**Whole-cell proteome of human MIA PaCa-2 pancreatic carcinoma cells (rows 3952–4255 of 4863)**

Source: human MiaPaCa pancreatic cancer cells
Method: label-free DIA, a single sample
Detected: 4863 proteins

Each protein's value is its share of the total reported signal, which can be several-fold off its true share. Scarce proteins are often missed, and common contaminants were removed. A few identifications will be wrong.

UQCC1 [4.8 ppm]
WDR48 [4.8 ppm]
POLE4 [4.8 ppm]
ETV6 [4.8 ppm]
UQCC2 [4.7 ppm]
STX17 [4.7 ppm]
YIPF4 [4.7 ppm]
PRKRIP1 [4.7 ppm]
TMEM179B [4.7 ppm]
TANGO6 [4.7 ppm]
CTTNBP2NL [4.7 ppm]
SHOC2 [4.7 ppm]
PVR [4.7 ppm]
PIK3R2 [4.7 ppm]
GPATCH8 [4.7 ppm]
COG3 [4.6 ppm]
TLE1 [4.6 ppm]
PUM2 [4.6 ppm]
HAUS6 [4.6 ppm]
GCAT [4.6 ppm]
RPUSD2 [4.6 ppm]
BCAM [4.6 ppm]
NT5C3B [4.6 ppm]
NBN [4.6 ppm]
PPP3CC [4.6 ppm]
WDR62 [4.6 ppm]
ZC3HAV1L [4.5 ppm]
CCDC93 [4.5 ppm]
ZNF787 [4.5 ppm]
RBM47 [4.5 ppm]
GPC1 [4.5 ppm]
COMMD7 [4.5 ppm]
PRKCA [4.5 ppm]
COG2 [4.5 ppm]
SDC4 [4.5 ppm]
MPC2 [4.5 ppm]
RIOK2 [4.5 ppm]
ABCB1 [4.5 ppm]
ZMAT2 [4.5 ppm]
LANCL2 [4.5 ppm]
SMC1B [4.4 ppm]
CCDC43 [4.4 ppm]
TCAF1 [4.4 ppm]
KCT2 [4.4 ppm]
COG5 [4.4 ppm]
TNIP1 [4.4 ppm]
OARD1 [4.4 ppm]
AUH [4.4 ppm]
COX14 [4.4 ppm]
PHLDB1 [4.4 ppm]
RBM38 [4.4 ppm]
NCBP2AS2 [4.4 ppm]
BABAM2 [4.4 ppm]
VWA8 [4.3 ppm]
TMBIM1 [4.3 ppm]
GPR89B [4.3 ppm]
GRK2 [4.3 ppm]
NSUN4 [4.3 ppm]
PRPF39 [4.3 ppm]
HMOX1 [4.3 ppm]
KIAA2013 [4.3 ppm]
GADD45GIP1 [4.3 ppm]
PCCB [4.3 ppm]
NOL8 [4.3 ppm]
SRGAP2 [4.3 ppm]
DUSP12 [4.3 ppm]
PAWR [4.3 ppm]
PRC1 [4.3 ppm]
COG6 [4.3 ppm]
FCHO2 [4.3 ppm]
ZDHHC5 [4.3 ppm]
PECR [4.3 ppm]
FNBP4 [4.3 ppm]
RRP36 [4.2 ppm]
SFT2D2 [4.2 ppm]
MORF4L2 [4.2 ppm]
NDRG2 [4.2 ppm]
CRLF3 [4.2 ppm]
KIAA1143 [4.2 ppm]
ARHGEF6 [4.2 ppm]
TMEM165 [4.2 ppm]
XRN1 [4.2 ppm]
EARS2 [4.2 ppm]
PPIAL4A [4.2 ppm]
TRIM16 [4.2 ppm]
MISP [4.1 ppm]
RAB8B [4.1 ppm]
ITPK1 [4.1 ppm]
PSEN1 [4.1 ppm]
UBXN6 [4.1 ppm]
SMARCB1 [4.1 ppm]
HDHD3 [4.1 ppm]
TRAPPC2L [4.1 ppm]
MAX [4.1 ppm]
COMMD10 [4.1 ppm]
SH3KBP1 [4.1 ppm]
SNF8 [4.1 ppm]
TSEN15 [4.1 ppm]
SGPP1 [4.1 ppm]
MET [4.1 ppm]
PGK2 [4.1 ppm]
MBOAT1 [4.1 ppm]
ACTR1B [4.1 ppm]
NEU1 [4.1 ppm]
FANCI [4.1 ppm]
CDC34 [4 ppm]
ABCC4 [4 ppm]
IRF2BPL [4 ppm]
TM7SF2 [4 ppm]
SDE2 [4 ppm]
HSDL1 [4 ppm]
RAB5A [4 ppm]
ELOVL1 [4 ppm]
DGUOK [4 ppm]
CDIPT [4 ppm]
BCR [4 ppm]
SCLY [4 ppm]
OAS1 [4 ppm]
MTMR9 [4 ppm]
CCDC9B [4 ppm]
CLASP2 [4 ppm]
CFAP36 [4 ppm]
STRIP1 [4 ppm]
CARNMT1 [4 ppm]
UAP1L1 [4 ppm]
PAPSS2 [4 ppm]
MARK3 [4 ppm]
BSDC1 [4 ppm]
NGEF [4 ppm]
YIPF3 [3.9 ppm]
URI1 [3.9 ppm]
NHSL3 [3.9 ppm]
TLE3 [3.9 ppm]
KLHDC4 [3.9 ppm]
FAM83D [3.9 ppm]
FYCO1 [3.9 ppm]
OTUD6B [3.9 ppm]
AGPAT2 [3.9 ppm]
HLA-H [3.9 ppm]
TXNIP [3.9 ppm]
VPS18 [3.9 ppm]
RLIG1 [3.9 ppm]
BPGM [3.9 ppm]
TUBGCP3 [3.9 ppm]
NUMBL [3.9 ppm]
PHKB [3.8 ppm]
PLEKHA5 [3.8 ppm]
CWC25 [3.8 ppm]
ANAPC1 [3.8 ppm]
ALPG [3.8 ppm]
TMTC3 [3.8 ppm]
MMP2 [3.8 ppm]
ABCB8 [3.8 ppm]
LRRC57 [3.8 ppm]
OSTM1 [3.8 ppm]
EIF4G3 [3.8 ppm]
PTCD1 [3.8 ppm]
RFX1 [3.8 ppm]
INIP [3.8 ppm]
CHURC1 [3.8 ppm]
MTG1 [3.7 ppm]
MTFP1 [3.7 ppm]
GCC1 [3.7 ppm]
FAM234A [3.7 ppm]
OXLD1 [3.7 ppm]
NSD2 [3.7 ppm]
KATNAL1 [3.7 ppm]
GSTT1 [3.7 ppm]
GNPDA2 [3.7 ppm]
YIPF6 [3.7 ppm]
SCPEP1 [3.7 ppm]
UBE2Q1 [3.7 ppm]
RAB43 [3.7 ppm]
MED23 [3.7 ppm]
ATAD2 [3.6 ppm]
GMPPA [3.6 ppm]
MIA2 [3.6 ppm]
PPP1R21 [3.6 ppm]
PCBP4 [3.6 ppm]
TRAM2 [3.6 ppm]
TRUB2 [3.6 ppm]
SLC44A2 [3.6 ppm]
UIMC1 [3.6 ppm]
TOM1 [3.6 ppm]
TTI2 [3.6 ppm]
PINX1 [3.6 ppm]
DOCK5 [3.6 ppm]
MFSD10 [3.6 ppm]
TMEM231 [3.5 ppm]
PARG [3.5 ppm]
VPS8 [3.5 ppm]
ISG20 [3.5 ppm]
PDCD2L [3.5 ppm]
MTFR1 [3.5 ppm]
FBXO3 [3.5 ppm]
SRFBP1 [3.5 ppm]
ARL8A [3.5 ppm]
EIF5A2 [3.5 ppm]
ACAD8 [3.5 ppm]
MGAT1 [3.5 ppm]
ADD3 [3.5 ppm]
COX7A2L [3.5 ppm]
PLXNA1 [3.5 ppm]
PHF3 [3.5 ppm]
MED22 [3.5 ppm]
CLCN7 [3.5 ppm]
L1RE1 [3.4 ppm]
AFAP1 [3.4 ppm]
ORC3 [3.4 ppm]
STRIP2 [3.4 ppm]
RUSF1 [3.4 ppm]
INTS10 [3.4 ppm]
STK38L [3.4 ppm]
RPLP1 [3.4 ppm]
BUD13 [3.4 ppm]
IRS1 [3.4 ppm]
RBMS2 [3.4 ppm]
PPIL2 [3.4 ppm]
NVL [3.3 ppm]
HPDL [3.3 ppm]
MTIF2 [3.3 ppm]
ATP2B1 [3.3 ppm]
GEMIN8 [3.3 ppm]
FUCA2 [3.3 ppm]
BTBD2 [3.3 ppm]
PARVB [3.3 ppm]
XXYLT1 [3.3 ppm]
MAP3K7 [3.3 ppm]
KIF21A [3.3 ppm]
EP300 [3.3 ppm]
NT5DC3 [3.3 ppm]
ICMT [3.3 ppm]
GK [3.3 ppm]
EML1 [3.3 ppm]
SNX15 [3.3 ppm]
TREX1 [3.3 ppm]
TRIOBP [3.3 ppm]
COX16 [3.3 ppm]
ZMYND11 [3.3 ppm]
RAD1 [3.3 ppm]
DNAJC1 [3.3 ppm]
MLPH [3.3 ppm]
VPS50 [3.3 ppm]
ABI2 [3.3 ppm]
KCTD5 [3.3 ppm]
BLOC1S2 [3.3 ppm]
TFCP2 [3.3 ppm]
RPUSD4 [3.3 ppm]
SZRD1 [3.3 ppm]
SLC33A1 [3.2 ppm]
ITM2C [3.2 ppm]
C18orf32 [3.2 ppm]
EVPL [3.2 ppm]
DCTN5 [3.2 ppm]
KAT7 [3.2 ppm]
Q6ZSR9 Uncharacterized protein FLJ45252 [3.2 ppm]
ARHGAP27 [3.2 ppm]
SCRN2 [3.2 ppm]
TIMP2 [3.2 ppm]
EOGT [3.2 ppm]
TSC22D2 [3.2 ppm]
FYTTD1 [3.2 ppm]
RINT1 [3.2 ppm]
REPIN1 [3.2 ppm]
ARSA [3.2 ppm]
VPS35L [3.2 ppm]
TNC [3.2 ppm]
RABEP1 [3.2 ppm]
PREPL [3.2 ppm]
DERL2 [3.2 ppm]
ALG11 [3.2 ppm]
SPATS2 [3.2 ppm]
NAA30 [3.2 ppm]
KIFC1 [3.2 ppm]
TMEM87B [3.2 ppm]
CMC1 [3.1 ppm]
HSPB6 [3.1 ppm]
HYI [3.1 ppm]
HPS3 [3.1 ppm]
CORO2A [3.1 ppm]
SBF1 [3.1 ppm]
TAF6 [3.1 ppm]
AFAP1L2 [3.1 ppm]
NUDT2 [3.1 ppm]
TMEM41A [3.1 ppm]
EPDR1 [3.1 ppm]
CCDC9 [3.1 ppm]
EHD3 [3.1 ppm]
UEVLD [3.1 ppm]
EMC10 [3.1 ppm]
NFXL1 [3.1 ppm]
TLN2 [3 ppm]
EML6 [3 ppm]
HOMER3 [3 ppm]
TASOR [3 ppm]
RAB24 [3 ppm]
LLGL2 [3 ppm]
CNRIP1 [3 ppm]
DNAH8 [3 ppm]
RABGEF1 [3 ppm]
KIRREL1 [3 ppm]
CCDC127 [3 ppm]
KIAA0586 [3 ppm]
COG1 [3 ppm]